## Respiratory growth induced protein 1 (RGI1) in Candida albicans

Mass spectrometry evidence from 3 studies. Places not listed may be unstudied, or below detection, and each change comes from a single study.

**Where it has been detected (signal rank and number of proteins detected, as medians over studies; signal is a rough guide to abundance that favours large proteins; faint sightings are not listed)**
- cultured cells [no. 1500 of 3800 (2 studies, 210 to 2700)]
- bone marrow-derived macrophages (Mus musculus with Candida albicans) [no. 4000 of 9300 (1 study)]

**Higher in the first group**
- Candida albicans cells | gid4 deletion vs wild type, 15 min copper stress | 4.4x (n=3)

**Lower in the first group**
- Candida albicans SC5314 cells | Lee medium vs YNB minimal medium | 10x (n=4)
- Candida albicans SC5314 cells | Spider medium vs YNB minimal medium | 5.1x (n=4)
- Candida albicans cells | 15 min copper stress vs before copper, wild type | 18x (n=3)